# Bacillus subtilis buk – Probable butyrate kinase

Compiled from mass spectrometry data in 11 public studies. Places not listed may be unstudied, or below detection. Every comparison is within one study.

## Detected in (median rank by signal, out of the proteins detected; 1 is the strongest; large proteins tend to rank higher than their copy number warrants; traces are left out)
spores — rank 380 of 1800 (1 study)
spores and germinating cells — rank 600 of 1500 (1 study)
cultured cells — rank 710 of 1700 (8 studies, middle half 580 to 1100)
pellicle biofilm — rank 930 of 2500 (1 study)

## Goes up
Bacillus subtilis PY79 wild-type cells | 3% ethanol (60 min) vs untreated | 6.4x (n=3)
Bacillus subtilis PY79 cells with clean deletion of rsbRA-rsbS and all other stressosome components | 3% ethanol (60 min) vs untreated, in stressosome deletion strain | 5.3x (n=3)
Bacillus subtilis PY79 cells with stop codons in rsbRA and rsbS and deletion of other stressosome components | 3% ethanol (60 min) vs untreated, in rsbRA/rsbS stop-codon strain | 3.3x (n=3)
Bacillus subtilis cultures grown in LB medium at 37 °C | 60 min at 54 °C vs before heat shock, wild type | 4.3x (n=3)
Bacillus subtilis cultures grown in LB medium at 37 °C | 60 min at 54 °C vs before heat shock, ymcA deletion | 3.7x (n=3)
Bacillus subtilis 168 cells grown in LB | transition phase vs late exponential phase, wild type | 4.9x (n=4)
Bacillus subtilis 168 cells grown in LB | transition phase vs late exponential phase, ymcA deletion | 3.5x (n=4)
Bacillus subtilis 168 cells grown in LB | transition phase vs late exponential phase, (p)ppGpp0 mutant | 4.7x (n=4)
Bacillus subtilis 168 cells grown in LB | transition phase vs late exponential phase, (p)ppGpp0 ymcA double mutant | 6.4x (n=4)
pellicle biofilm of Bacillus subtilis NCIB 3610 | 32 h vs 8 h of biofilm growth | 1.9x (n=3)

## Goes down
Bacillus subtilis 168 cells grown in LB | ymcA deletion vs (p)ppGpp0 parent, late exponential phase | 2.2x (n=4)